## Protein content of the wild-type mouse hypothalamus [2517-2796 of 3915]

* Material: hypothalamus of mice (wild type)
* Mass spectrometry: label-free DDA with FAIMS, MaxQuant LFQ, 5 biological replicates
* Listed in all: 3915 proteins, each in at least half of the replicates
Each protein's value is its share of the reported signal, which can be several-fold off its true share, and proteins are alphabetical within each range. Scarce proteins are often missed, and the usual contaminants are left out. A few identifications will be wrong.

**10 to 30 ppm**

| gene name | description |
| --- | --- |
| 2310061I04Rik | RIKEN cDNA 2310061I04 gene |
| Abcd3 | ATP-binding cassette sub-family D member 3 |
| Abhd11 | sn-1-specific diacylglycerol lipase ABHD11 |
| Abhd14b | Putative protein-lysine deacylase ABHD14B |
| Abl2 | Tyrosine-protein kinase ABL2 |
| Abraxas2 | BRISC complex subunit Abraxas 2 |
| Abtb3 | Ankyrin repeat- and BTB/POZ domain-containing protein 3 |
| Actn2 | Alpha-actinin-2 |
| Adcy5/Adcy6 | Adenylate cyclase type 5 |
| Adcyap1 | Pituitary adenylate cyclase-activating polypeptide |
| Ado | 2-aminoethanethiol dioxygenase |
| Adprs | ADP-ribosylhydrolase ARH3 |
| Aftph | Aftiphilin |
| Agap1 | Arf-GAP with GTPase, ANK repeat and PH domain-containing protein 1 |
| Agpat5 | 1-acyl-sn-glycerol-3-phosphate acyltransferase epsilon |
| Agt | Angiotensinogen |
| Aifm3 | Apoptosis-inducing factor 3 |
| Ajm1 | Apical junction component 1 homolog |
| Akt1 | RAC-alpha serine/threonine-protein kinase |
| Ap1s2 | AP-1 complex subunit sigma-2 |
| Ap3s1 | AP-3 complex subunit sigma-1 |
| Apba1 | Amyloid-beta A4 precursor protein-binding family A member 1 |
| Apc | Adenomatous polyposis coli protein |
| Aplp2 | Amyloid beta precursor like protein 2 |
| Arhgap23 | Rho GTPase-activating protein 23 |
| Arhgap6 | Rho GTPase-activating protein 6 |
| Arhgef9 | Rho guanine nucleotide exchange factor 9 |
| Arsa | Arylsulfatase A |
| Atg3 | Ubiquitin-like-conjugating enzyme ATG3 |
| B630019K06Rik | RIKEN cDNA B630019K06 gene |
| Bcar1 | Breast cancer anti-estrogen resistance protein 1 |
| Bcl2l1 | Bcl-2-like protein 1 |
| Bcl2l13 | Bcl-2-like protein 13 |
| Bcs1l | Mitochondrial chaperone BCS1 |
| Brcc3 | Lys-63-specific deubiquitinase BRCC36 |
| Btf3l4 | Transcription factor BTF3 homolog 4 |
| Cacnb4 | Voltage-dependent L-type calcium channel subunit beta-4 |
| Cad | Multifunctional protein CAD |
| Cald1 | Caldesmon 1 |
| Capn5 | Calpain-5 |
| Cav1 | Caveolin-1 |
| Ccdc127 | Coiled-coil domain-containing protein 127 |
| Ccdc93 | Coiled-coil domain-containing protein 93 |
| Cd38 | ADP-ribosyl cyclase/cyclic ADP-ribose hydrolase 1 |
| Cdkn1b | Cyclin-dependent kinase inhibitor 1B |
| Cetn2 | Centrin-2 |
| Chmp3 | Charged multivesicular body protein 3 |
| Chmp6 | Charged multivesicular body protein 6 |
| Chmp7 | Charged multivesicular body protein 7 |
| Cnot1 | CCR4-NOT transcription complex subunit 1 |
| Cntnap5a | Contactin-associated protein like 5-1 |
| Coa3 | Cytochrome c oxidase assembly factor 3 homolog, mitochondrial |
| Coa7 | Cytochrome c oxidase assembly factor 7 |
| Commd8 | COMM domain-containing protein 8 |
| Comtd1 | Catechol O-methyltransferase domain-containing protein 1 |
| Coq3 | Ubiquinone biosynthesis O-methyltransferase, mitochondrial |
| Coq5 | 2-methoxy-6-polyprenyl-1,4-benzoquinol methylase, mitochondrial |
| Coq7 | NADPH-dependent 3-demethoxyubiquinone 3-hydroxylase, mitochondrial |
| Coro2a | Coronin-2A |
| Coro7 | Coronin-7 |
| Cox20 | Cytochrome c oxidase assembly protein COX20, mitochondrial |
| Cpsf7 | Cleavage and polyadenylation specificity factor subunit 7 |
| Cpt1c | Palmitoyl thioesterase CPT1C |
| Cspg4 | Chondroitin sulfate proteoglycan 4 |
| Ctps2 | CTP synthase 2 |
| Ctsa | Lysosomal protective protein |
| D3Ertd751e | UPF0462 protein C4orf33 homolog |
| Daam2 | Disheveled-associated activator of morphogenesis 2 |
| Dctn4 | Dynactin subunit 4 |
| Dgkq | Diacylglycerol kinase theta |
| Diras2 | GTP-binding protein Di-Ras2 |
| Dis3l2 | DIS3-like exonuclease 2 |
| Dnajc13 | DnaJ heat shock protein family (Hsp40) member C13 |
| Dnajc7 | DnaJ homolog subfamily C member 7 |
| Dpp8 | Dipeptidyl peptidase 8 |
| Dtymk | Thymidylate kinase |
| Eef1e1 | Eukaryotic translation elongation factor 1 epsilon-1 |
| Eif1ax | Eukaryotic translation initiation factor 1A, X-chromosomal |
| Eif2b3 | Translation initiation factor eIF2B subunit gamma |
| Epn2 | Epsin-2 |
| Erbin | Erbin |
| Ermp1 | Endoplasmic reticulum metallopeptidase 1 |
| Etf1 | Eukaryotic peptide chain release factor subunit 1 |
| Evl | Ena/VASP-like protein |
| F3 | Tissue factor |
| Flii | Protein flightless-1 homolog |
| Fubp3 | Far upstream element (FUSE) binding protein 3 |
| Fxr2 | RNA-binding protein FXR2 |
| Gabrb1 | Gamma-aminobutyric acid receptor subunit beta-1 |
| Gas7 | Growth arrest-specific protein 7 |
| Gba2 | Non-lysosomal glucosylceramidase |
| Gclm | Glutamate--cysteine ligase regulatory subunit |
| Gfra1 | GDNF family receptor alpha-1 |
| Ggct | Gamma-glutamylcyclotransferase |
| Gnai3 | Guanine nucleotide-binding protein G(i) subunit alpha-3 |
| GOLGA7B | Golgin subfamily A member 7B |
| Gpc4 | Glypican-4 |
| Gprasp1 | G-protein coupled receptor-associated sorting protein 1 |
| Gpt | Alanine aminotransferase 1 |
| Hdac2 | Histone deacetylase 2 |
| Heatr5b | HEAT repeat-containing protein 5B |
| Hp | Haptoglobin |
| Ica1 | Islet cell autoantigen 1 |
| Iglon5 | IgLON family member 5 |
| Igsf21 | Immunoglobulin superfamily member 21 |
| Ilk | Scaffold protein ILK |
| Ipo9 | Importin-9 |
| Isca1 | Iron-sulfur cluster assembly 1 homolog, mitochondrial |
| Itm2c | Integral membrane protein 2C |
| Itsn2 | Intersectin-2 |
| Katnal1 | Katanin p60 ATPase-containing subunit A-like 1 |
| Khdrbs3 | KH domain-containing, RNA-binding, signal transduction-associated protein 3 |
| Lactb | Serine beta-lactamase-like protein LACTB, mitochondrial |
| Lama2 | Laminin subunit alpha-2 |
| Lcp1 | Plastin-2 |
| Lgals1 | Galectin-1 |
| Lgi2 | Leucine-rich repeat LGI family member 2 |
| Limch1 | LIM and calponin homology domains-containing protein 1 |
| Lingo1 | Leucine-rich repeat and immunoglobulin-like domain-containing nogo receptor-interacting protein 1 |
| Lrrc40 | Leucine-rich repeat-containing protein 40 |
| Lrrc4b | Leucine-rich repeat-containing protein 4B |
| Lsm14a | Protein LSM14 homolog A |
| Lsm3 | U6 snRNA-associated Sm-like protein LSm3 |
| Lsm4 | U6 snRNA-associated Sm-like protein LSm4 |
| Luc7l | Putative RNA-binding protein Luc7-like 1 |
| M6pr | Cation-dependent mannose-6-phosphate receptor |
| Map2k7 | Dual specificity mitogen-activated protein kinase kinase 7 |
| Map7 | Ensconsin |
| Mapk9 | Mitogen-activated protein kinase 9 |
| Mapre1 | Microtubule-associated protein RP/EB family member 1 |
| Mcam | Cell surface glycoprotein MUC18 |
| Mgll | Monoglyceride lipase |
| Mlycd | Malonyl-CoA decarboxylase, mitochondrial |
| Mprip | Myosin phosphatase Rho-interacting protein |
| Mri1 | Methylthioribose-1-phosphate isomerase |
| Mrpl37 | Large ribosomal subunit protein mL37 |
| Mrps21 | Small ribosomal subunit protein bS21m |
| Mrps30 | Large ribosomal subunit protein mL65 |
| Mrps34 | Small ribosomal subunit protein mS34 |
| Msrb2 | Methionine-R-sulfoxide reductase B2, mitochondrial |
| Mtmr9 | Myotubularin-related protein 9 |
| Mtnd1 | NADH-ubiquinone oxidoreductase chain 1 |
| Mtss2 | Protein MTSS 2 |
| Ndufaf3 | NADH dehydrogenase [ubiquinone] 1 alpha subcomplex assembly factor 3 |
| Nolc1 | Nucleolar and coiled-body phosphoprotein 1 |
| Nomo1 | BOS complex subunit NOMO1 |
| Nova2 | RNA-binding protein Nova-2 |
| Npdc1 | Neural proliferation differentiation and control protein 1 |
| Nrbp1 | Nuclear receptor-binding protein |
| Nrdc | Nardilysin |
| Nt5c3a | Cytosolic 5'-nucleotidase 3A |
| Nup62 | Nuclear pore glycoprotein p62 |
| Ociad2 | OCIA domain-containing protein 2 |
| Pabpc4 | Polyadenylate-binding protein |
| Pabpn1 | Polyadenylate-binding protein 2 |
| Pbdc1 | Protein PBDC1 |
| Pcdh19 | Protocadherin-19 |
| Pcnp | PEST proteolytic signal-containing nuclear protein |
| Pcyox1l | Prenylcysteine oxidase 1-like |
| Pcyt1a | Choline-phosphate cytidylyltransferase A |
| Pde12 | 2',5'-phosphodiesterase 12 |
| Pex5 | Peroxisomal targeting signal 1 receptor |
| Pfdn5 | Prefoldin subunit 5 |
| Phaf1 | Phagosome assembly factor 1 |
| Phf5a | PHD finger-like domain-containing protein 5A |
| Phkb | Phosphorylase b kinase regulatory subunit beta |
| Pi4kb | Phosphatidylinositol 4-kinase beta |
| Pip4p1 | Type 1 phosphatidylinositol 4,5-bisphosphate 4-phosphatase |
| Plbd2 | Putative phospholipase B-like 2 |
| Plcb3 | 1-phosphatidylinositol 4,5-bisphosphate phosphodiesterase beta-3 |
| Plcd1 | 1-phosphatidylinositol 4,5-bisphosphate phosphodiesterase delta-1 |
| Pls1 | Plastin-1 |
| Pnn | Pinin |
| Pnpla8 | Calcium-independent phospholipase A2-gamma |
| Pnpt1 | Polyribonucleotide nucleotidyltransferase 1, mitochondrial |
| Pon2 | Serum paraoxonase/arylesterase 2 |
| Pptc7 | Protein phosphatase PTC7 homolog |
| Prkca | Protein kinase C alpha type |
| Prune2 | Protein prune homolog 2 |
| Psme2 | Proteasome activator complex subunit 2 |
| Psmf1 | Proteasome inhibitor PI31 subunit |
| Ptk2b | Protein-tyrosine kinase 2-beta |
| Ptpmt1 | Phosphatidylglycerophosphatase and protein-tyrosine phosphatase 1 |
| Ptpn5 | Tyrosine-protein phosphatase non-receptor type 5 |
| Q91V76 | Ester hydrolase C11orf54 homolog |
| Rab12 | Ras-related protein Rab-12 |
| Rab23 | Ras-related protein Rab-23 |
| Rab4a | Ras-related protein Rab-4A |
| Rabgap1l | Rab GTPase-activating protein 1-like |
| Ralgapa1 | Ral GTPase-activating protein subunit alpha-1 |
| Raly | RNA-binding protein Raly |
| Rap2c | Ras-related protein Rap-2c |
| Rasa1 | Ras GTPase-activating protein 1 |
| Rb1cc1 | RB1-inducible coiled-coil protein 1 |
| Rbm39 | RNA-binding protein 39 |
| Reep1 | Receptor expression-enhancing protein 1 |
| Rraga | Ras-related GTP-binding protein A |
| Samhd1 | Deoxynucleoside triphosphate triphosphohydrolase SAMHD1 |
| Sart3 | Spliceosome associated factor 3, U4/U6 recycling protein |
| Scrn2 | Secernin-2 |
| Scyl2 | SCY1-like protein 2 |
| Sdcbp | Syntenin-1 |
| Sec23ip | SEC23-interacting protein |
| Sec24b | SEC24 homolog B, COPII coat complex component |
| Serpinb9 | Leukocyte elastase inhibitor |
| Sf1 | Splicing factor 1 |
| Sh3kbp1 | SH3 domain-containing kinase-binding protein 1 |
| Shisa4 | Protein shisa-4 |
| Sipa1l1 | Signal-induced proliferation-associated 1-like protein 1 |
| Skic8 | Superkiller complex protein 8 |
| Slc20a2 | Sodium-dependent phosphate transporter 2 |
| Slc24a2 | Sodium/potassium/calcium exchanger 2 |
| Slc25a51 | Mitochondrial nicotinamide adenine dinucleotide transporter SLC25A51 |
| Slc33a1 | Acetyl-coenzyme A transporter 1 |
| Slc35g2 | Solute carrier family 35 member G2 |
| Smarca5 | SWI/SNF-related matrix-associated actin-dependent regulator of chromatin subfamily A member 5 |
| Smc1a | Structural maintenance of chromosomes protein 1A |
| Smc3 | Structural maintenance of chromosomes protein 3 |
| Smpd3 | Sphingomyelin phosphodiesterase 3 |
| Snrpa1 | U2 small nuclear ribonucleoprotein A' |
| Snx16 | Sorting nexin-16 |
| Sort1 | Sortilin |
| Spcs3 | Signal peptidase complex subunit 3 |
| Sphk2 | Sphingosine kinase 2 |
| Spire1 | Protein spire homolog 1 |
| Srgap1 | SLIT-ROBO Rho GTPase-activating protein 1 |
| Srp72 | Signal recognition particle subunit SRP72 |
| Srp9 | Signal recognition particle 9 kDa protein |
| Srpk2 | SRSF protein kinase 2 |
| Srrm2 | Serine/arginine repetitive matrix protein 2 |
| Srrt | Serrate RNA effector molecule homolog |
| Srsf2 | Serine/arginine-rich splicing factor 2 |
| Sst | Somatostatin |
| Stat1 | Signal transducer and activator of transcription 1 |
| Stk38l | Serine/threonine-protein kinase 38-like |
| Sypl1 | Synaptophysin-like protein 1 |
| Tacc1 | Transforming acidic coiled-coil-containing protein 1 |
| Tagln | Transgelin |
| Tbcd | Tubulin-specific chaperone D |
| Tbcel | Tubulin-specific chaperone cofactor E-like protein |
| Tcea1 | Transcription elongation factor A protein 1 |
| Tcf25 | Ribosome quality control complex subunit TCF25 |
| Tgm2 | Protein-glutamine gamma-glutamyltransferase 2 |
| Timm8b | Mitochondrial import inner membrane translocase subunit Tim8 B |
| Tmem11 | Transmembrane protein 11, mitochondrial |
| Tmem63b | Mechanosensitive cation channel TMEM63B |
| Tnpo1 | Transportin-1 |
| Tns3 | Tensin-3 |
| Tomm22 | Mitochondrial import receptor subunit TOM22 homolog |
| Tomm5 | Mitochondrial import receptor subunit TOM5 homolog |
| Trh | Pro-thyrotropin-releasing hormone |
| Trim32 | E3 ubiquitin-protein ligase TRIM32 |
| Trip12 | E3 ubiquitin-protein ligase TRIP12 |
| Trpv2 | Transient receptor potential cation channel subfamily V member 2 |
| Tspyl4 | Testis-specific Y-encoded-like protein 4 |
| Ttr | Transthyretin |
| Ttyh1 | Protein tweety homolog 1 |
| Tubgcp2 | Gamma-tubulin complex component 2 |
| Txndc12 | Thioredoxin domain-containing protein 12 |
| Uap1l1 | UDP-N-acetylhexosamine pyrophosphorylase-like protein 1 |
| Ube2z | Ubiquitin-conjugating enzyme E2 Z |
| Ubl4a | Ubiquitin-like protein 4A |
| Ubr1 | E3 ubiquitin-protein ligase UBR1 |
| Uck1 | Uridine-cytidine kinase 1 |
| Ufd1 | Ubiquitin recognition factor in ER-associated degradation protein 1 |
| Ufl1 | E3 UFM1-protein ligase 1 |
| Upf2 | Regulator of nonsense transcripts 2 |
| Uprt | Uracil phosphoribosyltransferase homolog |
| Vps13d | Vacuolar protein sorting 13D |
| Vps33b | Vacuolar protein sorting-associated protein 33B |
| Vps41 | Vacuolar protein sorting-associated protein 41 homolog |
| Washc2 | WASH complex subunit 2 |
| Wdr11 | WD repeat-containing protein 11 |
| Wnk3 | Serine/threonine-protein kinase WNK3 |
| Xpo5 | Exportin-5 |
| Ythdf1 | YTH domain-containing family protein 1 |
| Zer1 | Protein zer-1 homolog |
| Znf207 | BUB3-interacting and GLEBS motif-containing protein ZNF207 |
| Zwint | Outer kinetochore KNL1 complex subunit ZWINT |
| Zyx | Zyxin |